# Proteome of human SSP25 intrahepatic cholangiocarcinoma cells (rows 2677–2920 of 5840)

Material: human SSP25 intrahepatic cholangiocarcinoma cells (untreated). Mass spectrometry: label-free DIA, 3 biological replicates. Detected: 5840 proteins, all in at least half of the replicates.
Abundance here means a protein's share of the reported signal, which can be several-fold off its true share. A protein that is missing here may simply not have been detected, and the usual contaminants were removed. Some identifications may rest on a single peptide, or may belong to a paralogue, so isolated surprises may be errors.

• TOLLIP, Toll-interacting protein: 62 ppm
• GAA, Lysosomal alpha-glucosidase: 62 ppm
• RIC8A, Chaperone Ric-8A: 62 ppm
• TYW5, tRNA wybutosine-synthesizing protein 5: 62 ppm
• AIFM2, Ferroptosis suppressor protein 1: 62 ppm
• C2orf76, UPF0538 protein C2orf76: 62 ppm
• AARS2, Alanine--tRNA ligase, mitochondrial: 62 ppm
• TRIP10, Cdc42-interacting protein 4: 62 ppm
• CPNE2, Copine-2: 62 ppm
• APPL2, DCC-interacting protein 13-beta: 62 ppm
• TAP2, Antigen peptide transporter 2: 62 ppm
• WDR70, WD repeat-containing protein 70: 62 ppm
• APEH, Acylamino-acid-releasing enzyme: 62 ppm
• GIGYF1, GRB10-interacting GYF protein 1: 62 ppm
• USP47, Ubiquitin carboxyl-terminal hydrolase 47: 62 ppm
• GEMIN5, Gem-associated protein 5: 62 ppm
• LCLAT1, Lysocardiolipin acyltransferase 1: 62 ppm
• ALKBH5, RNA demethylase ALKBH5: 62 ppm
• RAB23, Ras-related protein Rab-23: 62 ppm
• RALB, Ras-related protein Ral-B: 62 ppm
• LAMTOR3, Ragulator complex protein LAMTOR3: 62 ppm
• TPX2, Targeting protein for Xklp2: 62 ppm
• LRRC1, Leucine-rich repeat-containing protein 1: 62 ppm
• TOR1AIP2, Torsin-1A-interacting protein 2: 62 ppm
• MTFR2, Mitochondrial fission regulator 2: 62 ppm
• TBC1D15, TBC1 domain family member 15: 62 ppm
• RFLNA, Refilin-A: 62 ppm
• OSBPL8, Oxysterol-binding protein-related protein 8: 62 ppm
• URI1, Unconventional prefoldin RPB5 interactor 1: 62 ppm
• SAMD4B, Protein Smaug homolog 2: 62 ppm
• NFATC2IP, NFATC2-interacting protein: 62 ppm
• PTCD3, Small ribosomal subunit protein mS39: 62 ppm
• ARHGEF1, Rho guanine nucleotide exchange factor 1: 62 ppm
• MBD3, Methyl-CpG-binding domain protein 3: 61 ppm
• POLR2M, DNA-directed RNA polymerase II subunit GRINL1A, isoforms 4/5: 61 ppm
• VKORC1L1, Vitamin K epoxide reductase complex subunit 1-like protein 1: 61 ppm
• GPKOW, G-patch domain and KOW motifs-containing protein: 61 ppm
• DDX41, Probable ATP-dependent RNA helicase DDX41: 61 ppm
• NIPSNAP3A, Protein NipSnap homolog 3A: 61 ppm
• RIPK2, Receptor-interacting serine/threonine-protein kinase 2: 61 ppm
• TGFBI, Transforming growth factor-beta-induced protein ig-h3: 61 ppm
• CLPB, Mitochondrial disaggregase: 61 ppm
• ZFTRAF1, Zinc finger TRAF-type-containing protein 1: 61 ppm
• USP48, Ubiquitin carboxyl-terminal hydrolase 48: 61 ppm
• PIK3C3, Phosphatidylinositol 3-kinase catalytic subunit type 3: 61 ppm
• WASF2, Actin-binding protein WASF2: 61 ppm
• WDR13, WD repeat-containing protein 13: 61 ppm
• NUP58, Nucleoporin p58/p45: 61 ppm
• ROCK1, Rho-associated protein kinase 1: 61 ppm
• MTR, Methionine synthase: 61 ppm
• COPS5, COP9 signalosome complex subunit 5: 61 ppm
• BUD23, 18S rRNA (guanine-N(7))-methyltransferase: 61 ppm
• HECTD1, E3 ubiquitin-protein ligase HECTD1: 61 ppm
• CHD8, Chromodomain-helicase-DNA-binding protein 8: 61 ppm
• STAT3, Signal transducer and activator of transcription 3: 61 ppm
• CDK4, Cyclin-dependent kinase 4: 61 ppm
• TOR1A, Torsin-1A: 61 ppm
• TRMT6, tRNA (adenine(58)-N(1))-methyltransferase non-catalytic subunit TRM6: 61 ppm
• PUS1, Pseudouridylate synthase 1 homolog: 61 ppm
• SRRM1, Serine/arginine repetitive matrix protein 1: 61 ppm
• XPOT, Exportin-T: 61 ppm
• WDHD1, WD repeat and HMG-box DNA-binding protein 1: 61 ppm
• CUL2, Cullin-2: 61 ppm
• LHPP, Phospholysine phosphohistidine inorganic pyrophosphate phosphatase: 61 ppm
• CFAP161, Cilia- and flagella-associated protein 161: 61 ppm
• RBM7, RNA-binding protein 7: 60 ppm
• COL4A2, Collagen alpha-2(IV) chain: 60 ppm
• PAPOLA, Poly(A) polymerase alpha: 60 ppm
• PUM3, Pumilio homolog 3: 60 ppm
• TIGAR, Fructose-2,6-bisphosphatase TIGAR: 60 ppm
• ARL8B, ADP-ribosylation factor-like protein 8B: 60 ppm
• VTI1B, Vesicle transport through interaction with t-SNAREs homolog 1B: 60 ppm
• ASB3, Ankyrin repeat and SOCS box protein 3: 60 ppm
• GALE, UDP-glucose 4-epimerase: 60 ppm
• PPP5C, Serine/threonine-protein phosphatase 5: 60 ppm
• R3HCC1, R3H and coiled-coil domain-containing protein 1: 60 ppm
• SGTA, Small glutamine-rich tetratricopeptide repeat-containing protein alpha: 60 ppm
• GOLGA1, Golgin subfamily A member 1: 60 ppm
• SVIL, Supervillin: 60 ppm
• FBLIM1, Filamin-binding LIM protein 1: 60 ppm
• TPST2, Protein-tyrosine sulfotransferase 2: 60 ppm
• NT5C, 5'(3')-deoxyribonucleotidase, cytosolic type: 60 ppm
• LRRFIP2, Leucine-rich repeat flightless-interacting protein 2: 60 ppm
• TBK1, Serine/threonine-protein kinase TBK1: 60 ppm
• CHAF1B, Chromatin assembly factor 1 subunit B: 60 ppm
• CASP6, Caspase-6: 60 ppm
• MEMO1, Protein MEMO1: 60 ppm
• DHX35, Probable ATP-dependent RNA helicase DHX35: 60 ppm
• RBM15, RNA-binding protein 15: 60 ppm
• USP39, Ubiquitin carboxyl-terminal hydrolase 39: 60 ppm
• UBL4A, Ubiquitin-like protein 4A: 60 ppm
• ARFGAP3, ADP-ribosylation factor GTPase-activating protein 3: 60 ppm
• WDR91, WD repeat-containing protein 91: 60 ppm
• DTNBP1, Dysbindin: 60 ppm
• CACNA2D3, Voltage-dependent calcium channel subunit alpha-2/delta-3: 60 ppm
• ANP32B, Acidic leucine-rich nuclear phosphoprotein 32 family member B: 60 ppm
• PARD3, Partitioning defective 3 homolog: 60 ppm
• UTP6, U3 small nucleolar RNA-associated protein 6 homolog: 60 ppm
• HPS6, BLOC-2 complex member HPS6: 60 ppm
• C9orf78, Splicing factor C9orf78: 60 ppm
• MRPL21, Large ribosomal subunit protein bL21m: 60 ppm
• PGM2, Phosphopentomutase: 59 ppm
• OXSM, 3-oxoacyl-[acyl-carrier-protein] synthase, mitochondrial: 59 ppm
• CTSC, Dipeptidyl peptidase 1: 59 ppm
• EED, Polycomb protein EED: 59 ppm
• FAM98A, Protein FAM98A: 59 ppm
• EIF3K, Eukaryotic translation initiation factor 3 subunit K: 59 ppm
• RTCA, RNA 3'-terminal phosphate cyclase: 59 ppm
• GLYR1, Cytokine-like nuclear factor N-PAC: 59 ppm
• DAPK3, Death-associated protein kinase 3: 59 ppm
• SH3GLB2, Endophilin-B2: 59 ppm
• BTAF1, TATA-binding protein-associated factor 172: 59 ppm
• PRPF38B, Pre-mRNA-splicing factor 38B: 59 ppm
• LOX, Protein-lysine 6-oxidase: 59 ppm
• NUP50, Nuclear pore complex protein Nup50: 59 ppm
• AK3, GTP:AMP phosphotransferase AK3, mitochondrial: 59 ppm
• TAF15, TATA-binding protein-associated factor 2N: 59 ppm
• WDR74, WD repeat-containing protein 74: 59 ppm
• TMEM63A, Mechanosensitive cation channel TMEM63A: 59 ppm
• ALDH3A1, Aldehyde dehydrogenase, dimeric NADP-preferring: 59 ppm
• ADA, Adenosine deaminase: 59 ppm
• GEMIN6, Gem-associated protein 6: 59 ppm
• ECI2, Enoyl-CoA delta isomerase 2: 59 ppm
• MAD1L1, Mitotic spindle assembly checkpoint protein MAD1: 59 ppm
• RAP2B, Ras-related protein Rap-2b: 59 ppm
• HELZ2, 3'-5' exoribonuclease HELZ2: 59 ppm
• TSPYL1, Testis-specific Y-encoded-like protein 1: 59 ppm
• H2BC26, Histone H2B type 3-B: 59 ppm
• APOBEC3B, DNA dC->dU-editing enzyme APOBEC-3B: 59 ppm
• DAZAP2, DAZ-associated protein 2: 59 ppm
• TOMM6, Mitochondrial import receptor subunit TOM6 homolog: 59 ppm
• CWF19L1, CWF19-like protein 1: 59 ppm
• WDR81, WD repeat-containing protein 81: 59 ppm
• PITPNB, Phosphatidylinositol transfer protein beta isoform: 59 ppm
• CREM, cAMP-responsive element modulator: 59 ppm
• MCAT, Malonyl-CoA-acyl carrier protein transacylase, mitochondrial: 59 ppm
• SLC25A1, Tricarboxylate transport protein, mitochondrial: 59 ppm
• PDCD2, Programmed cell death protein 2: 59 ppm
• GLMP, Glycosylated lysosomal membrane protein: 59 ppm
• PIK3R4, Phosphoinositide 3-kinase regulatory subunit 4: 59 ppm
• BYSL, Bystin: 59 ppm
• TAF9, Transcription initiation factor TFIID subunit 9: 59 ppm
• C8orf33, UPF0488 protein C8orf33: 59 ppm
• ARMCX3, Armadillo repeat-containing X-linked protein 3: 59 ppm
• RAB33B, Ras-related protein Rab-33B: 59 ppm
• ANO6, Anoctamin-6: 59 ppm
• MAIP1, m-AAA protease-interacting protein 1, mitochondrial: 59 ppm
• GPALPP1, GPALPP motifs-containing protein 1: 59 ppm
• MRPL44, Large ribosomal subunit protein mL44: 58 ppm
• MPST, 3-mercaptopyruvate sulfurtransferase: 58 ppm
• DFFA, DNA fragmentation factor subunit alpha: 58 ppm
• NIP7, 60S ribosome subunit biogenesis protein NIP7 homolog: 58 ppm
• BTN2A1, Butyrophilin subfamily 2 member A1: 58 ppm
• SKP2, S-phase kinase-associated protein 2: 58 ppm
• EIF2B1, Translation initiation factor eIF2B subunit alpha: 58 ppm
• NBAS, NBAS subunit of NRZ tethering complex: 58 ppm
• GLUL, Glutamine synthetase: 58 ppm
• XIAP, E3 ubiquitin-protein ligase XIAP: 58 ppm
• YIPF3, Protein YIPF3: 58 ppm
• FEZF1, Fez family zinc finger protein 1: 58 ppm
• SLC44A1, Choline transporter-like protein 1: 58 ppm
• RTRAF, RNA transcription, translation and transport factor protein: 58 ppm
• EXOSC8, Exosome complex component RRP43: 58 ppm
• CASP7, Caspase-7: 58 ppm
• PPP2R2A, Serine/threonine-protein phosphatase 2A 55 kDa regulatory subunit B alpha isoform: 58 ppm
• DENND10P1/DENND10, Putative DENN domain-containing protein 10 B: 58 ppm
• WDR55, WD repeat-containing protein 55: 58 ppm
• HBS1L, HBS1-like protein: 58 ppm
• REEP3, Receptor expression-enhancing protein 3: 58 ppm
• MAP2K4, Dual specificity mitogen-activated protein kinase kinase 4: 58 ppm
• CTR9, RNA polymerase-associated protein CTR9 homolog: 58 ppm
• KITLG, Kit ligand: 58 ppm
• KTI12, Protein KTI12 homolog: 58 ppm
• WDR82, WD repeat-containing protein 82: 58 ppm
• TUSC2, Tumor suppressor candidate 2: 58 ppm
• RPS6KA1, Ribosomal protein S6 kinase alpha-1: 58 ppm
• PLIN2, Perilipin-2: 58 ppm
• NNT, NAD(P) transhydrogenase, mitochondrial: 58 ppm
• KIF13A, Kinesin-like protein KIF13A: 58 ppm
• CSNK1G1, Casein kinase I isoform gamma-1: 58 ppm
• ARHGEF17, Rho guanine nucleotide exchange factor 17: 58 ppm
• PLEKHA5, Pleckstrin homology domain-containing family A member 5: 58 ppm
• CCNY, Cyclin-Y: 58 ppm
• TMEM192, Transmembrane protein 192: 58 ppm
• ZDHHC13, Palmitoyltransferase ZDHHC13: 57 ppm
• RFC5, Replication factor C subunit 5: 57 ppm
• C15orf40, UPF0235 protein C15orf40: 57 ppm
• RHOT1, Mitochondrial Rho GTPase 1: 57 ppm
• TMEM245, Transmembrane protein 245: 57 ppm
• PCCB, Propionyl-CoA carboxylase beta chain, mitochondrial: 57 ppm
• DIAPH2, Protein diaphanous homolog 2: 57 ppm
• RRP9, U3 small nucleolar RNA-interacting protein 2: 57 ppm
• TRMT5, tRNA (guanine(37)-N(1))-methyltransferase: 57 ppm
• SUPV3L1, ATP-dependent RNA helicase SUPV3L1, mitochondrial: 57 ppm
• ATP5F1D, ATP synthase F(1) complex subunit delta, mitochondrial: 57 ppm
• ASCC3, Activating signal cointegrator 1 complex subunit 3: 57 ppm
• MOB1B, MOB kinase activator 1B: 57 ppm
• FAM83D, Protein FAM83D: 57 ppm
• AFG2B, ATPase family gene 2 protein homolog B: 57 ppm
• CDK5RAP3, CDK5 regulatory subunit-associated protein 3: 57 ppm
• MTHFD2, Bifunctional methylenetetrahydrofolate dehydrogenase/cyclohydrolase, mitochondrial: 57 ppm
• ARF6, ADP-ribosylation factor 6: 57 ppm
• MCM3AP, Germinal-center associated nuclear protein: 57 ppm
• APAF1, Apoptotic protease-activating factor 1: 57 ppm
• FHL2, Four and a half LIM domains protein 2: 57 ppm
• TPM2, Beta tropomyosin isoform: 57 ppm
• AGO1, Protein argonaute-1: 57 ppm
• OSTM1, Osteopetrosis-associated transmembrane protein 1: 57 ppm
• ABHD12, Lysophosphatidylserine lipase ABHD12: 57 ppm
• TTC9C, Tetratricopeptide repeat protein 9C: 57 ppm
• IRF2BP2, Interferon regulatory factor 2-binding protein 2: 57 ppm
• TP53RK, EKC/KEOPS complex subunit TP53RK: 57 ppm
• SRXN1, Sulfiredoxin-1: 57 ppm
• NUDT19, Acyl-coenzyme A diphosphatase NUDT19: 57 ppm
• RPS19BP1, Active regulator of SIRT1: 57 ppm
• NDUFAF2, NADH dehydrogenase [ubiquinone] 1 alpha subcomplex assembly factor 2: 57 ppm
• WDR46, WD repeat-containing protein 46: 57 ppm
• OTUD6B, Deubiquitinase OTUD6B: 57 ppm
• IGF2BP1, Insulin-like growth factor 2 mRNA-binding protein 1: 57 ppm
• HMOX2, Heme oxygenase 2: 57 ppm
• NMT2, Glycylpeptide N-tetradecanoyltransferase 2: 57 ppm
• UBE3C, Ubiquitin-protein ligase E3C: 57 ppm
• VAC14, Protein VAC14 homolog: 57 ppm
• FBXO28, F-box only protein 28: 57 ppm
• TBL1XR1, F-box-like/WD repeat-containing protein TBL1XR1: 57 ppm
• PTPN23, Tyrosine-protein phosphatase non-receptor type 23: 57 ppm
• EIF4G3, Eukaryotic translation initiation factor 4 gamma 3: 57 ppm
• TTC13, Tetratricopeptide repeat protein 13: 57 ppm
• GGCX, Vitamin K-dependent gamma-carboxylase: 57 ppm
• CXADR, Coxsackievirus and adenovirus receptor: 57 ppm
• TSN, Translin: 57 ppm
• ALDH6A1, Methylmalonate-semialdehyde/malonate-semialdehyde dehydrogenase [acylating], mitochondrial: 57 ppm
• HOOK3, Protein Hook homolog 3: 57 ppm
• POLR1G, DNA-directed RNA polymerase I subunit RPA34: 57 ppm
• UQCC2, Ubiquinol-cytochrome c reductase complex assembly factor 2: 56 ppm
• SLC30A1, Proton-coupled zinc antiporter SLC30A1: 56 ppm
• SELENOI, Ethanolaminephosphotransferase 1: 56 ppm
• AURKB, Aurora kinase B: 56 ppm
• EPS8L2, Epidermal growth factor receptor kinase substrate 8-like protein 2: 56 ppm
• PPIE, Peptidyl-prolyl cis-trans isomerase E: 56 ppm
• SMIM20, Small integral membrane protein 20: 56 ppm
• GALK2, N-acetylgalactosamine kinase: 56 ppm
• TIPRL, TIP41-like protein: 56 ppm
• UBE4A, Ubiquitin conjugation factor E4 A: 56 ppm